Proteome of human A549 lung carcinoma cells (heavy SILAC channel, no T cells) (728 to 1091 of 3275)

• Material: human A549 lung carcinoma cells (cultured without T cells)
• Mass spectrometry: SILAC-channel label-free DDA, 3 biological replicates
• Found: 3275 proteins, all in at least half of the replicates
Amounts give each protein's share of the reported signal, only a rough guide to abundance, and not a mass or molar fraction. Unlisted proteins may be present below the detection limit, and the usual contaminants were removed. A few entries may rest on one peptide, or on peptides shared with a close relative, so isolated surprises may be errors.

Basigin (BSG): 0.017%; Mitochondrial import inner membrane translocase subunit TIM50 (TIMM50): 0.017%; Septin-7 (SEPTIN7): 0.017%; Large ribosomal subunit protein eL24 (RPL24): 0.017%; Regulator of chromosome condensation (RCC1): 0.017%; Proteasome subunit beta type-5 (PSMB5): 0.017%; Elongin-B (ELOB): 0.017%; Activated RNA polymerase II transcriptional coactivator p15 (SUB1): 0.017%; Pyruvate dehydrogenase E1 component subunit alpha, somatic form, mitochondrial (PDHA1): 0.017%; Large ribosomal subunit protein eL27 (RPL27): 0.017%; FACT complex subunit SSRP1 (SSRP1): 0.017%; Glycine--tRNA ligase (GARS1): 0.017%; Succinate--CoA ligase [ADP/GDP-forming] subunit alpha, mitochondrial (SUCLG1): 0.017%; Ataxin-2-like protein (ATXN2L): 0.016%; Eukaryotic peptide chain release factor GTP-binding subunit ERF3A (GSPT1): 0.016%.
Serine/arginine-rich splicing factor 9 (SRSF9): 0.016%; Cytochrome b-c1 complex subunit 7 (UQCRB): 0.016%; Protein S100-A16 (S100A16): 0.016%; Transmembrane emp24 domain-containing protein 2 (TMED2): 0.016%; Large ribosomal subunit protein eL29 (RPL29): 0.016%; Alpha-ketoglutarate dehydrogenase component 4 (KGD4): 0.016%; Proteasome subunit beta type-6 (PSMB6): 0.016%; Jupiter microtubule associated homolog 1 (JPT1): 0.016%; AP-2 complex subunit alpha-1 (AP2A1): 0.016%; Charged multivesicular body protein 4b (CHMP4B): 0.016%; Integrin beta-4 (ITGB4): 0.016%; Bcl-2-associated transcription factor 1 (BCLAF1): 0.016%; Thioredoxin domain-containing protein 17 (TXNDC17): 0.016%; Eukaryotic translation initiation factor 3 subunit G (EIF3G): 0.016%; 26S proteasome non-ATPase regulatory subunit 13 (PSMD13): 0.016%.
Integrin beta-5 (ITGB5): 0.016%; DNA replication licensing factor MCM6 (MCM6): 0.016%; Presequence protease, mitochondrial (PITRM1): 0.016%; Proteasome subunit beta type-1 (PSMB1): 0.016%; RNA transcription, translation and transport factor protein (RTRAF): 0.016%; F-actin-capping protein subunit alpha-1 (CAPZA1): 0.016%; Synaptic vesicle membrane protein VAT-1 homolog (VAT1): 0.016%; Protein FAM136A (FAM136A): 0.016%; NADH dehydrogenase [ubiquinone] flavoprotein 1, mitochondrial (NDUFV1): 0.016%; Dipeptidyl peptidase 3 (DPP3): 0.016%; Neutral cholesterol ester hydrolase 1 (NCEH1): 0.016%; NAD(P)H-hydrate epimerase (NAXE): 0.016%; Pyridoxal kinase (PDXK): 0.016%; SH3 domain-binding glutamic acid-rich-like protein 3 (SH3BGRL3): 0.016%; Persulfide dioxygenase ETHE1, mitochondrial (ETHE1): 0.016%.
Scaffold attachment factor B1 (SAFB): 0.016%; Phenylalanine--tRNA ligase beta subunit (FARSB): 0.015%; Extended synaptotagmin-1 (ESYT1): 0.015%; 26S proteasome non-ATPase regulatory subunit 7 (PSMD7): 0.015%; Glutaredoxin-3 (GLRX3): 0.015%; Ubiquitin carboxyl-terminal hydrolase 5 (USP5): 0.015%; Myotrophin (MTPN): 0.015%; BAG family molecular chaperone regulator 2 (BAG2): 0.015%; Eukaryotic translation initiation factor 3 subunit K (EIF3K): 0.015%; Mitochondrial import receptor subunit TOM40 homolog (TOMM40): 0.015%; 14-3-3 protein eta (YWHAH): 0.015%; Magnesium-dependent phosphatase 1 (MDP1): 0.015%; EH domain-containing protein 2 (EHD2): 0.015%; Sorting nexin-12 (SNX12): 0.015%; Vesicle-associated membrane protein-associated protein B/C (VAPB): 0.015%.
Putative RNA-binding protein Luc7-like 2 (LUC7L2): 0.015%; Isocitrate dehydrogenase [NADP], mitochondrial (IDH2): 0.015%; Tubulin-folding cofactor B (TBCB): 0.015%; Aspartate aminotransferase, cytoplasmic (GOT1): 0.015%; D-3-phosphoglycerate dehydrogenase (PHGDH): 0.015%; Small nuclear ribonucleoprotein Sm D3 (SNRPD3): 0.015%; 26S proteasome non-ATPase regulatory subunit 6 (PSMD6): 0.015%; Mitochondrial import inner membrane translocase subunit Tim13 (TIMM13): 0.015%; Purine nucleoside phosphorylase (PNP): 0.015%; Acyl-coenzyme A thioesterase 9, mitochondrial (ACOT9): 0.015%; Protein-L-isoaspartate(D-aspartate) O-methyltransferase (PCMT1): 0.015%; Catenin alpha-1 (CTNNA1): 0.015%; Histidine--tRNA ligase, cytoplasmic (HARS1): 0.015%; Proteasome subunit beta type-7 (PSMB7): 0.015%; Eukaryotic translation initiation factor 1 (EIF1): 0.015%.
S-phase kinase-associated protein 1 (SKP1): 0.015%; DnaJ homolog subfamily A member 2 (DNAJA2): 0.015%; Eukaryotic translation initiation factor 6 (EIF6): 0.015%; U1 small nuclear ribonucleoprotein A (SNRPA): 0.015%; Inverted formin-2 (INF2): 0.015%; High mobility group protein B3 (HMGB3): 0.014%; Serrate RNA effector molecule homolog (SRRT): 0.014%; Leucine--tRNA ligase, cytoplasmic (LARS1): 0.014%; Histone H1.0 (H1-0): 0.014%; RNA-binding protein Raly (RALY): 0.014%; Aldehyde dehydrogenase family 3 member A2 (ALDH3A2): 0.014%; Proto-oncogene tyrosine-protein kinase Src (SRC): 0.014%; Cell growth-regulating nucleolar protein (LYAR): 0.014%; Succinate--CoA ligase [ADP-forming] subunit beta, mitochondrial (SUCLA2): 0.014%; Extended synaptotagmin-2 (ESYT2): 0.014%.
Signal peptide peptidase (HM13): 0.014%; Ras-related protein Rab-8A (RAB8A): 0.014%; Cytoplasmic dynein 1 intermediate chain 2 (DYNC1I2): 0.014%; Actin-related protein 2/3 complex subunit 4 (ARPC4): 0.014%; Phosphoribosylformylglycinamidine synthase (PFAS): 0.014%; Proteasome subunit alpha type-4 (PSMA4): 0.014%; Glutaredoxin-1 (GLRX): 0.014%; Cytochrome c oxidase subunit 5B, mitochondrial (COX5B): 0.014%; Progranulin (GRN): 0.014%; Calponin-2 (CNN2): 0.014%; Succinate dehydrogenase [ubiquinone] iron-sulfur subunit, mitochondrial (SDHB): 0.014%; Guanine nucleotide-binding protein G(I)/G(S)/G(T) subunit beta-1 (GNB1): 0.014%; Beta-hexosaminidase subunit beta (HEXB): 0.014%; Large ribosomal subunit protein eL34 (RPL34): 0.014%; Ubiquitin-conjugating enzyme E2 variant 2 (UBE2V2): 0.014%.
Alpha-aminoadipic semialdehyde dehydrogenase (ALDH7A1): 0.014%; Histone H1.5 (H1-5): 0.014%; Cytochrome c oxidase subunit 6C (COX6C): 0.014%; H/ACA ribonucleoprotein complex subunit DKC1 (DKC1): 0.014%; Junction plakoglobin (JUP): 0.014%; NEDD8-conjugating enzyme Ubc12 (UBE2M): 0.014%; ADP-ribosylation factor 4 (ARF4): 0.014%; Trifunctional purine biosynthetic protein adenosine-3 (GART): 0.014%; NADH-cytochrome b5 reductase 3 (CYB5R3): 0.014%; Quinone oxidoreductase PIG3 (TP53I3): 0.014%; Actin-related protein 2/3 complex subunit 1A (A0A1W2PNV4): 0.014%; Mucin-5B (MUC5B): 0.014%; E3 SUMO-protein ligase RanBP2 (RANBP2): 0.014%; Large ribosomal subunit protein uL13 (RPL13A): 0.014%; RNA-binding protein 8A (RBM8A): 0.014%.
Cation-independent mannose-6-phosphate receptor (IGF2R): 0.013%; Putative ribosomal protein eL39-like 5 (RPL39P5/RPL39): 0.013%; Heterogeneous nuclear ribonucleoprotein H2 (HNRNPH2): 0.013%; Protein phosphatase 1 regulatory subunit 12A (PPP1R12A): 0.013%; Eukaryotic peptide chain release factor subunit 1 (ETF1): 0.013%; Pyruvate carboxylase, mitochondrial (PC): 0.013%; Actin-related protein 2/3 complex subunit 5 (ARPC5): 0.013%; Importin subunit alpha-1 (KPNA2): 0.013%; Cytosolic non-specific dipeptidase (CNDP2): 0.013%; Replication protein A 70 kDa DNA-binding subunit (RPA1): 0.013%; A-kinase anchor protein 12 (AKAP12): 0.013%; Cold shock domain-containing protein E1 (CSDE1): 0.013%; Lactoylglutathione lyase (GLO1): 0.013%; Gelsolin (GSN): 0.013%; Erlin-2 (ERLIN2): 0.013%.
Dihydrolipoyllysine-residue acetyltransferase component of pyruvate dehydrogenase complex, mitochondrial (DLAT): 0.013%; Annexin A7 (ANXA7): 0.013%; Mesencephalic astrocyte-derived neurotrophic factor (MANF): 0.013%; Urotensin-2 (UTS2): 0.013%; Nucleoplasmin-3 (NPM3): 0.013%; DNA topoisomerase 2-alpha (TOP2A): 0.013%; Protein LYRIC (MTDH): 0.013%; 26S proteasome non-ATPase regulatory subunit 9 (PSMD9): 0.013%; Apoptosis regulator BAX (BAX): 0.013%; Tubulin beta-6 chain (TUBB6): 0.013%; Cation-dependent mannose-6-phosphate receptor (M6PR): 0.013%; Myosin light chain 1/3, skeletal muscle isoform (MYL1/MYL3): 0.013%; Putative peptidyl-tRNA hydrolase PTRHD1 (PTRHD1): 0.013%; dCTP pyrophosphatase 1 (DCTPP1): 0.013%; RNA-binding protein EWS (EWSR1): 0.013%.
Protein SCO1 homolog, mitochondrial (SCO1): 0.013%; Probable cysteine--tRNA ligase, mitochondrial (CARS2): 0.013%; Uveal autoantigen with coiled-coil domains and ankyrin repeats (UACA): 0.013%; Cytochrome c oxidase subunit NDUFA4 (NDUFA4): 0.013%; Signal peptidase complex subunit 2 (SPCS2): 0.013%; Secretory carrier-associated membrane protein 3 (SCAMP3): 0.013%; Mitochondrial carrier homolog 2 (MTCH2): 0.013%; Eukaryotic translation initiation factor 3 subunit J (EIF3J): 0.013%; Proteasome subunit beta type-4 (PSMB4): 0.013%; Contactin-1 (CNTN1): 0.013%; Pre-mRNA-processing-splicing factor 8 (PRPF8): 0.012%; Reticulocalbin-2 (RCN2): 0.012%; Protein LSM14 homolog A (LSM14A): 0.012%; 26S proteasome non-ATPase regulatory subunit 4 (PSMD4): 0.012%; Threonine--tRNA ligase 1, cytoplasmic (TARS1): 0.012%.
Cytoskeleton-associated protein 5 (CKAP5): 0.012%; UMP-CMP kinase (CMPK1): 0.012%; ADP-sugar pyrophosphatase (NUDT5): 0.012%; SEC23-interacting protein (SEC23IP): 0.012%; Echinoderm microtubule-associated protein-like 4 (EML4): 0.012%; Signal recognition particle subunit SRP68 (SRP68): 0.012%; PEST proteolytic signal-containing nuclear protein (PCNP): 0.012%; Zinc finger CCCH-type antiviral protein 1 (ZC3HAV1): 0.012%; Ankycorbin (RAI14): 0.012%; Eukaryotic translation initiation factor 3 subunit D (EIF3D): 0.012%; Phenylalanine--tRNA ligase alpha subunit (FARSA): 0.012%; Proteasome activator complex subunit 3 (PSME3): 0.012%; Caveolin-1 (CAV1): 0.012%; Plastin-2 (LCP1): 0.012%; Alpha-soluble NSF attachment protein (NAPA): 0.012%.
Mitochondrial antiviral-signaling protein (MAVS): 0.012%; Pyridoxine-5'-phosphate oxidase (PNPO): 0.012%; Solute carrier family 35 member F6 (SLC35F6): 0.012%; Procathepsin L (CTSL): 0.012%; ATP-dependent DNA helicase Q1 (RECQL): 0.012%; Diablo IAP-binding mitochondrial protein (DIABLO): 0.012%; Alkyldihydroxyacetonephosphate synthase, peroxisomal (AGPS): 0.012%; DNA replication licensing factor MCM2 (MCM2): 0.012%; Phosphatidylinositol-binding clathrin assembly protein (PICALM): 0.012%; Ankyrin repeat domain-containing protein 17 (ANKRD17): 0.012%; Proteasome activator complex subunit 2 (PSME2): 0.012%; Ras-related protein Rap-1A (RAP1A): 0.012%; Sushi domain-containing protein 2 (SUSD2): 0.012%; SUMO-conjugating enzyme UBC9 (UBE2I): 0.012%; Early endosome antigen 1 (EEA1): 0.012%.
Hypoxanthine-guanine phosphoribosyltransferase (HPRT1): 0.012%; ERO1-like protein alpha (ERO1A): 0.012%; Integrin alpha-V (ITGAV): 0.012%; Twinfilin-1 (TWF1): 0.012%; TNF receptor-associated factor 2 (TRAF2): 0.011%; Translocon-associated protein subunit alpha (SSR1): 0.011%; Double-stranded RNA-specific adenosine deaminase (ADAR): 0.011%; N-acetylglucosamine-6-sulfatase (GNS): 0.011%; Palladin (PALLD): 0.011%; Probable ATP-dependent RNA helicase DDX46 (DDX46): 0.011%; Splicing factor U2AF 35 kDa subunit (U2AF1): 0.011%; Adenine phosphoribosyltransferase (APRT): 0.011%; Vesicle-fusing ATPase (NSF): 0.011%; Cytochrome c oxidase subunit 7A2, mitochondrial (COX7A2): 0.011%; RNA-binding protein 39 (RBM39): 0.011%.
14 kDa phosphohistidine phosphatase (PHPT1): 0.011%; Hepatocyte growth factor-regulated tyrosine kinase substrate (HGS): 0.011%; Thiosulfate sulfurtransferase (TST): 0.011%; RNA-binding protein 25 (RBM25): 0.011%; Sorcin (SRI): 0.011%; Unconventional myosin-XVIIIa (MYO18A): 0.011%; Small ribosomal subunit protein eS26 (RPS26/RPS26P11): 0.011%; Ubiquitin carboxyl-terminal hydrolase 7 (USP7): 0.011%; Serine-threonine kinase receptor-associated protein (STRAP): 0.011%; Caveolin-2 (CAV2): 0.011%; Nuclear pore complex protein Nup93 (NUP93): 0.011%; Coronin-1B (CORO1B): 0.011%; 6-phosphogluconolactonase (PGLS): 0.011%; ATP-dependent RNA helicase DDX19A (DDX19A): 0.011%; Sequestosome-1 (SQSTM1): 0.011%.
Cytoplasmic dynein 1 light intermediate chain 2 (DYNC1LI2): 0.011%; 26S proteasome non-ATPase regulatory subunit 3 (PSMD3): 0.011%; Small ubiquitin-related modifier 1 (SUMO1): 0.011%; RNA-binding protein 4 (RBM4): 0.011%; Peptidyl-tRNA hydrolase 2, mitochondrial (PTRH2): 0.011%; RNA-binding protein FXR2 (FXR2): 0.011%; Cytosol aminopeptidase (LAP3): 0.011%; Elongation factor 1-alpha 2 (EEF1A2): 0.011%; Ephrin type-A receptor 2 (EPHA2): 0.011%; Caveolae-associated protein 2 (CAVIN2): 0.011%; Clathrin light chain B (CLTB): 0.011%; eIF5-mimic protein 2 (BZW1): 0.011%; Adenosine 5'-monophosphoramidase HINT2 (HINT2): 0.011%; 182 kDa tankyrase-1-binding protein (TNKS1BP1): 0.011%; Coiled-coil domain-containing protein 124 (CCDC124): 0.011%.
Alpha-centractin (ACTR1A): 0.011%; NADH dehydrogenase [ubiquinone] iron-sulfur protein 2, mitochondrial (NDUFS2): 0.011%; Acyl-CoA-binding domain-containing protein 5 (ACBD5): 0.011%; Signal transducer and activator of transcription 3 (STAT3): 0.011%; Serine/threonine-protein kinase PLK1 (PLK1): 0.011%, found in 2 of 3; RNA ligase 1 (RLIG1): 0.011%; Poly(U)-binding-splicing factor PUF60 (PUF60): 0.011%; Long-chain fatty acid transport protein 2 (SLC27A2): 0.011%; Lipoma-preferred partner (LPP): 0.01%; RNA-binding protein 34 (RBM34): 0.01%, found in 2 of 3; DNA repair protein RAD50 (RAD50): 0.01%; Eukaryotic translation initiation factor 4 gamma 2 (EIF4G2): 0.01%; Protein CDV3 homolog (CDV3): 0.01%; Putative heat shock protein HSP 90-beta 2 (HSP90AB2P): 0.01%; Eukaryotic translation initiation factor 3 subunit M (EIF3M): 0.01%.
Flap endonuclease 1 (FEN1): 0.01%; Cathepsin Z (CTSZ): 0.01%; YLP motif-containing protein 1 (YLPM1): 0.01%; Transcription elongation factor SPT5 (SUPT5H): 0.01%; Hexokinase-1 (HK1): 0.01%; Guanine deaminase (GDA): 0.01%; ELAV-like protein 1 (ELAVL1): 0.01%; Copine-3 (CPNE3): 0.01%; NADH dehydrogenase [ubiquinone] 1 alpha subcomplex subunit 5 (NDUFA5): 0.01%; Chloride intracellular channel protein 4 (CLIC4): 0.01%; BRCA2 and CDKN1A-interacting protein (BCCIP): 0.01%; Tripeptidyl-peptidase 1 (TPP1): 0.01%; Casein kinase II subunit beta (CSNK2B): 0.01%; Dehydrogenase/reductase SDR family member 7 (DHRS7): 0.01%; NADH dehydrogenase [ubiquinone] 1 alpha subcomplex subunit 8 (NDUFA8): 0.01%.
Transcription factor A, mitochondrial (TFAM): 0.01%; Constitutive coactivator of PPAR-gamma-like protein 1 (FAM120A): 0.01%; Aspartate--tRNA ligase, mitochondrial (DARS2): 0.01%; Lysosome-associated membrane glycoprotein 2 (LAMP2): 0.01%; General transcription factor II-I (GTF2I): 0.01%; Polyadenylate-binding protein 2 (PABPN1): 0.01%; Cell division cycle and apoptosis regulator protein 1 (CCAR1): 0.01%; Sorting nexin-1 (SNX1): 0.0099%; 26S proteasome non-ATPase regulatory subunit 12 (PSMD12): 0.0099%; Protein SEC13 homolog (SEC13): 0.0099%; Heterogeneous nuclear ribonucleoprotein U-like protein 2 (HNRNPUL2): 0.0099%; Large ribosomal subunit protein uL29 (RPL35): 0.0098%; Serine/arginine-rich splicing factor 10 (SRSF10): 0.0098%; Tubulin alpha-1C chain (TUBA1C): 0.0098%; Farnesyl pyrophosphate synthase (FDPS): 0.0098%.
Nucleolar transcription factor 1 (UBTF): 0.0098%; Fatty acid CoA ligase Acsl3 (ACSL3): 0.0098%; ATP-binding cassette sub-family E member 1 (ABCE1): 0.0098%; BolA-like protein 2 (BOLA2): 0.0098%; AP-2 complex subunit mu (AP2M1): 0.0097%; 26S proteasome non-ATPase regulatory subunit 14 (PSMD14): 0.0097%; FAS-associated factor 2 (FAF2): 0.0097%; Mitochondrial import receptor subunit TOM22 homolog (TOMM22): 0.0097%; Ubiquitin carboxyl-terminal hydrolase 14 (USP14): 0.0097%; Phosphoglucomutase-1 (PGM1): 0.0097%; Obg-like ATPase 1 (OLA1): 0.0096%; Valine--tRNA ligase (VARS1): 0.0096%; Transcription elongation factor A protein 1 (TCEA1): 0.0095%; Ran GTPase-activating protein 1 (RANGAP1): 0.0095%; Translin (TSN): 0.0095%.
Dynamin-1-like protein (DNM1L): 0.0095%; Large ribosomal subunit protein eL33 (RPL35A): 0.0095%; DAZ-associated protein 1 (DAZAP1): 0.0095%; Chromobox protein homolog 5 (CBX5): 0.0095%; Nuclear pore glycoprotein p62 (NUP62): 0.0094%; Ribose-phosphate pyrophosphokinase 1 (PRPS1): 0.0094%; Thioredoxin-related transmembrane protein 1 (TMX1): 0.0094%; tRNA methyltransferase 10 homolog C (TRMT10C): 0.0094%; Mitochondrial 2-oxoglutarate/malate carrier protein (SLC25A11): 0.0094%; Alcohol dehydrogenase class-3 (ADH5): 0.0093%; LRP chaperone MESD (MESD): 0.0093%; Methylcrotonoyl-CoA carboxylase beta chain, mitochondrial (MCCC2): 0.0093%; Biliverdin reductase A (BLVRA): 0.0093%; Signal recognition particle 14 kDa protein (SRP14): 0.0093%; Deoxyuridine 5'-triphosphate nucleotidohydrolase, mitochondrial (DUT): 0.0093%.
Lysosome-associated membrane glycoprotein 1 (LAMP1): 0.0092%; Muscleblind-like protein 1 (MBNL1): 0.0092%; CD63 antigen (CD63): 0.0092%; Calpain-1 catalytic subunit (CAPN1): 0.0092%; Protein HTATIP2 (HTATIP2): 0.0092%; Alpha-taxilin (TXLNA): 0.0092%; Glutathione synthetase (GSS): 0.0092%; Methionine aminopeptidase 2 (METAP2): 0.0091%; Serpin B6 (SERPINB6): 0.0091%; Small nuclear ribonucleoprotein Sm D1 (SNRPD1): 0.0091%; S-formylglutathione hydrolase (ESD): 0.0091%; U1 small nuclear ribonucleoprotein C (SNRPC): 0.0091%; ATP-dependent RNA helicase DDX42 (DDX42): 0.0091%; Beta-galactosidase (GLB1): 0.009%; CDGSH iron-sulfur domain-containing protein 2 (CISD2): 0.009%.
PAT complex subunit CCDC47 (CCDC47): 0.009%; MARCKS-related protein (MARCKSL1): 0.009%; Proliferation marker protein Ki-67 (MKI67): 0.009%; Protein RRP5 homolog (PDCD11): 0.009%; 26S proteasome non-ATPase regulatory subunit 10 (PSMD10): 0.009%; Homogentisate 1,2-dioxygenase (HGD): 0.009%; Na(+)/H(+) exchange regulatory cofactor NHE-RF1 (NHERF1): 0.009%; Histone H1.10 (H1-10): 0.009%; Ornithine aminotransferase, mitochondrial (OAT): 0.0089%; Cleavage and polyadenylation specificity factor subunit 3 (CPSF3): 0.0089%; Cytospin-B (SPECC1): 0.0089%; ATP synthase F(0) complex subunit e, mitochondrial (ATP5ME): 0.0089%; TAR DNA-binding protein 43 (TARDBP): 0.0089%; Programmed cell death protein 6 (PDCD6): 0.0089%; Exosome RNA helicase MTR4 (MTREX): 0.0089%.
Membrane-associated progesterone receptor component 1 (PGRMC1): 0.0089%; Carnitine O-palmitoyltransferase 1, liver isoform (CPT1A): 0.0088%; Septin-11 (SEPTIN11): 0.0088%; BAG family molecular chaperone regulator 3 (BAG3): 0.0088%; Large ribosomal subunit protein eL38 (RPL38): 0.0088%; Protein polybromo-1 (PBRM1): 0.0088%, found in 2 of 3; Mitochondrial basic amino acids transporter (SLC25A29): 0.0088%; Omega-amidase NIT2 (NIT2): 0.0087%; STE20-like serine/threonine-protein kinase (SLK): 0.0087%; Very-long-chain 3-oxoacyl-CoA reductase (HSD17B12): 0.0087%; ATP-dependent RNA helicase DHX15 (DHX15): 0.0087%; Hydroxyacyl-coenzyme A dehydrogenase, mitochondrial (HADH): 0.0087%; Acyl-protein thioesterase 1 (LYPLA1): 0.0087%; Coatomer subunit epsilon (COPE): 0.0087%; Golgi reassembly-stacking protein 2 (GORASP2): 0.0087%.
Mitochondrial fission factor (MFF): 0.0086%; Stathmin (STMN1): 0.0086%; ATP synthase F(0) complex subunit j, mitochondrial (ATP5MJ): 0.0086%; LIM domain only protein 7 (LMO7): 0.0086%.